Pherophorin domain-containing protein (CHLRE_06g258800v5), Chlamydomonas reinhardtii

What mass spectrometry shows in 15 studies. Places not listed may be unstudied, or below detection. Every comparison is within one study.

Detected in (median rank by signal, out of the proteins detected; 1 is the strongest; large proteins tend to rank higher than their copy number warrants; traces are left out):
• cultured cells — no. 91 of 2100 (11 studies, middle half 72 to 390)

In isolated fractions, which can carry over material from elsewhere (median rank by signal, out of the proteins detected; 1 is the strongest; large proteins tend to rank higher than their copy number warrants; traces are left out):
• cultured cells, extracellular vesicles — no. 9 of 1400 (1 study)
• cultured cells, membranes — no. 18 of 1800 (1 study)
• cultured cells, cilia — no. 85 of 820 (1 study)
• cultured cells, nucleus — no. 65 of 460 (1 study)

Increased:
• Chlamydomonas reinhardtii CC-4349 cells grown photoautotrophically; very low CO2 (24 h) vs high CO2, in wild type: 4.5× (n=6)